Trmt10c tRNA methyltransferase 10 homolog C in Mesocricetus auratus

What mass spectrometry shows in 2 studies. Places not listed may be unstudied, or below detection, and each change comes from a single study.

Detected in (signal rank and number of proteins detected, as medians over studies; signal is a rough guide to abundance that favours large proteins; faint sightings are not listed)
BHK-21 cells: no. 1300 of 7000 (1 study)
inferior colliculus: no. 2200 of 5000 (1 study)

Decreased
4 °C cold exposure vs 37 °C — hamster BHK-21 fibroblast cells — 1.3x (n=4)